Hm13, Signal peptide peptidase, Mus musculus (entries 1 to 176 of 352)

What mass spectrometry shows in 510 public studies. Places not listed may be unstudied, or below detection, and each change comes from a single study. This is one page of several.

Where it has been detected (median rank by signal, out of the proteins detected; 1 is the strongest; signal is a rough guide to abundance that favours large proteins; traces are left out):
- hepatoma cells	no. 210 of 8600 (1 study)
- intestinal crypt (Paneth cell-enriched)	no. 79 of 1000 (1 study)
- pancreas	no. 280 of 7000 (3 studies, 250 to 400)
- calvarial osteoblasts	no. 290 of 4800 (1 study)
- BMA3.1A7 cells	no. 330 of 5500 (1 study)
- intestinal epithelial cells	no. 380 of 7300 (1 study)
- Paneth cells	no. 310 of 4600 (1 study)
- Paneth cells (Mus musculus with Salmonella enterica)	no. 310 of 4600 (1 study)
- tenocytes	no. 430 of 6200 (1 study)
- lacrimal gland	no. 240 of 1500 (1 study)
- cortical astrocytes	no. 510 of 6500 (1 study)
- spinal cord macrophages	no. 580 of 8400 (1 study)
- J774A.1 cells	no. 500 of 5900 (1 study)
- Hepa 1-6 cells	no. 610 of 7800 (1 study)
- C2C12 cells	no. 610 of 7200 (1 study)
- hematopoietic progenitor cells	no. 620 of 6600 (1 study)
- γδT17 cells	no. 620 of 6100 (1 study)
- gonadal white adipocytes	no. 700 of 7600 (1 study)
- pancreatic islets	no. 620 of 5900 (5 studies, 310 to 1300)
- Neuro-2a cells	no. 590 of 5200 (4 studies, 440 to 1500)
- nucleus pulposus	no. 540 of 4300 (1 study)
- BV-2 cells	no. 680 of 6200 (3 studies, 560 to 1400)
- intestinal villus	no. 280 of 1000 (1 study)
- stomach	no. 760 of 7700 (3 studies, 670 to 1000)
- blood myeloid cells	no. 690 of 6000 (1 study)
- Hoxb8-FL cells	no. 460 of 2600 (1 study)
- lineage-negative bone marrow cells	no. 590 of 4000 (1 study)
- IMG microglial cells	no. 850 of 7700 (2 studies, 800 to 910)
- leukemia stem cells	no. 760 of 6100 (2 studies, 650 to 870)
- lymph node fibroblastic reticular cells	no. 530 of 2800 (1 study)
- small intestine	no. 800 of 6000 (2 studies, 590 to 1000)
- muscle stem cells	no. 810 of 5900 (2 studies, 800 to 810)
- quadriceps muscle	no. 670 of 4000 (1 study)
- N9 microglia	no. 850 of 6300 (1 study)
- Th2 cells	no. 910 of 7200 (2 studies, 740 to 1100)
- dorsal root ganglion	no. 960 of 7900 (3 studies, 890 to 1900)
- paw skin	no. 910 of 6900 (2 studies, 850 to 970)
- superior mesenteric artery	no. 550 of 2400 (1 study)
- thymus	no. 1000 of 7800 (3 studies, 960 to 1000)
- ovary	no. 940 of 6900 (2 studies, 710 to 1200)
- CD4+ T cells	no. 960 of 7100 (7 studies, 650 to 3400)
- pancreatic epithelial cells	no. 840 of 5400 (1 study)
- Hoxb8-derived neutrophils	no. 720 of 3900 (1 study)
- glomeruli	no. 1100 of 9700 (1 study)
- activated CD4+ T cells	no. 810 of 4600 (2 studies, 650 to 960)
- RAW264.7 cells	no. 870 of 5300 (3 studies, 450 to 1500)
- back skin dermis	no. 520 of 1900 (1 study)
- MEF cells	no. 880 of 5100 (1 study)
- naive CD8+ T cells	no. 860 of 4700 (2 studies, 820 to 900)
- spleen	no. 1000 of 7000 (10 studies, middle half 810 to 1200)
- pancreatic cancer cells	no. 1100 of 7100 (1 study)
- cerebral microvessels	no. 610 of 2300 (1 study)
- granulosa cells	no. 720 of 3200 (1 study)
- small intestine epithelium	no. 840 of 4200 (2 studies, 360 to 1300)
- bone marrow-derived dendritic cells	no. 700 of 2900 (2 studies, 470 to 920)
- Hoxb8 progenitor cells	no. 890 of 4800 (1 study)
- MIN6 cells	no. 990 of 5600 (2 studies, 900 to 1100)
- adipose tissue	no. 1100 of 6500 (1 study)
- inhibitory forebrain neurons	no. 840 of 3800 (1 study)
- kidney tubules	no. 1100 of 6100 (2 studies, 960 to 1200)
- pericytes	no. 970 of 5000 (1 study)
- thoracic aorta	no. 1200 of 7900 (1 study)
- submandibular gland	no. 880 of 3900 (1 study)
- sciatic nerve	no. 1200 of 7000 (3 studies, 1200 to 1700)
- cytotoxic T cells	no. 1200 of 6600 (5 studies, 1000 to 2300)
- bone marrow	no. 1100 of 6200 (3 studies, 990 to 1300)
- C2C12 myotubes	no. 880 of 3700 (4 studies, 580 to 1900)
- gastric epithelial cells	no. 960 of 4400 (1 study)
- colon epithelium (Mus musculus with Citrobacter rodentium)	no. 1200 of 6300 (1 study)
- large intestine	no. 1300 of 7300 (1 study)
- B16-F10 cells	no. 1300 of 7400 (1 study)
- embryonic fibroblasts	no. 1100 of 5300 (24 studies, middle half 620 to 1800)
- ileum	no. 910 of 3600 (2 studies, 720 to 1100)
- AML cells	no. 1100 of 5600 (1 study)
- splenic red pulp macrophages	no. 1200 of 6400 (1 study)
- bone marrow-derived macrophages	no. 1200 of 5600 (10 studies, middle half 790 to 1400)
- ear dermis	no. 690 of 2000 (1 study)
- liver-recruited macrophages	no. 1100 of 4600 (1 study)
- bone marrow-derived macrophages (Mus musculus with Mycobacterium avium)	no. 730 of 2100 (1 study)
- bone marrow-derived dendritic cells (Mus musculus with Murine coronavirus)	no. 800 of 2600 (1 study)
- bEnd.3 cells	no. 1200 of 5300 (2 studies, 920 to 1400)
- lung	no. 1200 of 6000 (14 studies, middle half 930 to 1500)
- colon epithelial cells	no. 1100 of 4700 (5 studies, 1000 to 1200)
- kidney glomerulus	no. 1500 of 8800 (1 study)
- intestinal smooth muscle	no. 510 of 960 (1 study)
- gonadal adipose tissue	no. 1300 of 6400 (1 study)
- CD8+ T cells	no. 1300 of 6700 (12 studies, middle half 810 to 1600)
- jejunum	no. 1200 of 5400 (3 studies, 460 to 1500)
- pancreatic cancer organoids	no. 1200 of 5100 (1 study)
- cardiac outflow tract	no. 1300 of 6200 (1 study)
- NSC-34 cells	no. 1400 of 6300 (1 study)
- natural killer cells	no. 1200 of 4600 (2 studies, 750 to 1600)
- astrocytes	no. 1400 of 6800 (2 studies, 440 to 2400)
- podocytes	no. 1300 of 5500 (2 studies, 750 to 1800)
- MPC3 cells	no. 890 of 2500 (1 study)
- cultured microglia	no. 1500 of 7000 (1 study)
- lung neutrophils	no. 1200 of 4200 (1 study)
- peritoneal exudate cells	no. 1300 of 4700 (1 study)
- liver	no. 1300 of 5000 (76 studies, middle half 940 to 1700)
- T-cell blasts	no. 1200 of 4100 (1 study)
- bone marrow monocytes	no. 1200 of 4100 (1 study)
- Pfa1 cells	no. 1200 of 4100 (1 study)
- full-grown oocytes	no. 1200 of 3800 (2 studies, 600 to 1700)
- MII oocytes	no. 1400 of 5200 (3 studies, 820 to 1600)
- CT26 cells	no. 870 of 2100 (1 study)
- KP-1 cells	no. 1100 of 3600 (1 study)
- circle of Willis	no. 1200 of 4000 (1 study)
- intestinal organoids	no. 1300 of 4600 (3 studies, 550 to 1400)
- microglia	no. 1500 of 6000 (9 studies, middle half 1200 to 2400)
- spleen B cells	no. 1500 of 5900 (2 studies, 1300 to 1600)
- spinal cord neural stem cells	no. 1400 of 5400 (1 study)
- activated B cells	no. 1700 of 7800 (2 studies, 1200 to 2200)
- mini-oocytes	no. 1500 of 6000 (1 study)
- preosteoclasts	no. 1500 of 5600 (1 study)
- CLU177 cells	no. 1300 of 4100 (1 study)
- primary neurons	no. 1900 of 9200 (1 study)
- bone marrow neutrophils	no. 1300 of 4000 (3 studies, 1200 to 1400)
- proximal colon	no. 1500 of 5900 (1 study)
- lens	no. 1100 of 3100 (2 studies, 930 to 1300)
- marginal zone B cells	no. 1400 of 4900 (1 study)
- splenic marginal zone B cells	no. 1400 of 4900 (1 study)
- KPK cells	no. 1200 of 3700 (1 study)
- peritoneal mast cells	no. 1400 of 4700 (1 study)
- subcutaneous white adipose tissue	no. 1600 of 6100 (3 studies, 1400 to 2400)
- distal colon	no. 1600 of 6000 (1 study)
- T cells	no. 1600 of 6100 (3 studies, 1500 to 2100)
- B16 cells	no. 1500 of 5600 (1 study)
- late 1-cell embryo	no. 1500 of 5200 (2 studies, 1300 to 1700)
- cortical neurons	no. 1600 of 6000 (5 studies, 740 to 3900)
- osteoclasts	no. 1200 of 3400 (1 study)
- lung fibroblasts	no. 1800 of 7100 (1 study)
- prostate	no. 1200 of 3100 (2 studies, 1100 to 1200)
- forebrain	no. 1900 of 7600 (1 study)
- subcutaneous adipose tissue	no. 2000 of 8700 (1 study)
- hepatocytes	no. 1600 of 5300 (4 studies, 800 to 2700)
- bone marrow inflammatory monocytes	no. 1800 of 6700 (1 study)
- lymph node T cells	no. 1800 of 7000 (1 study)
- cancer-associated fibroblasts	no. 1600 of 5500 (1 study)
- activated splenocytes	no. 1600 of 5000 (1 study)
- B cells	no. 1700 of 6000 (3 studies, 1400 to 3300)
- peritoneal macrophages	no. 1800 of 6800 (1 study)
- primary hepatocytes	no. 1600 of 4900 (2 studies, 1100 to 2100)
- AML12 cells	no. 1700 of 5800 (2 studies, 910 to 2500)
- aortic root	no. 1100 of 2400 (1 study)
- LLC cells	no. 1700 of 5500 (1 study)
- retina	no. 1700 of 5400 (6 studies, 660 to 3000)
- bone marrow pro/pre-B cells	no. 1500 of 4200 (1 study)
- cerebral cortex	no. 1900 of 7000 (5 studies, 1700 to 4200)
- kidney	no. 1800 of 5800 (20 studies, middle half 1400 to 1900)
- calvaria	no. 1600 of 4600 (1 study)
- visceral adipose tissue	no. 2200 of 8700 (1 study)
- skin fibroblasts	no. 1700 of 5400 (1 study)
- epididymal white adipose tissue	no. 1800 of 5900 (2 studies, 1600 to 2000)
- intestine	no. 1800 of 6000 (4 studies, 720 to 2300)
- primary myoblasts	no. 1700 of 5000 (2 studies, 1400 to 2000)
- sublingual gland	no. 1500 of 3900 (1 study)
- skin	no. 1300 of 2700 (3 studies, 1000 to 1300)
- fetal liver HSPCs	no. 1500 of 3800 (1 study)
- oocytes	no. 1300 of 2800 (4 studies, 930 to 1600)
- fibroblasts	no. 2000 of 6400 (2 studies, 1600 to 2400)
- immortalized macrophages	no. 1700 of 4900 (1 study)
- synovial fluid cells	no. 1400 of 3100 (1 study)
- NIH-3T3 cells	no. 1800 of 4900 (5 studies, 760 to 2800)
- colon (Mus musculus with Citrobacter rodentium)	no. 1700 of 4700 (1 study)
- blood basophils	no. 1500 of 3700 (1 study)
- hypothalamus	no. 2100 of 6700 (4 studies, 1100 to 3300)
- aorta	no. 1600 of 4000 (4 studies, 1200 to 2500)
- hippocampal neurons	no. 2200 of 7300 (2 studies, 2000 to 2400)
- glomerular endothelial cells	no. 1600 of 4000 (1 study)
- 3T3-L1 adipocytes	no. 1200 of 2200 (1 study)
- brown adipose tissue	no. 1800 of 4700 (7 studies, 1500 to 2700)
- pulmonary artery smooth muscle cells	no. 1200 of 2200 (1 study)
- immortalized bone marrow-derived macrophages	no. 2000 of 5600 (2 studies, 750 to 3200)
- skeletal muscle	no. 1500 of 3300 (7 studies, 590 to 1700)
- colon	no. 1600 of 3700 (10 studies, middle half 950 to 1900)
- cultured hippocampal neurons	no. 1800 of 4400 (1 study)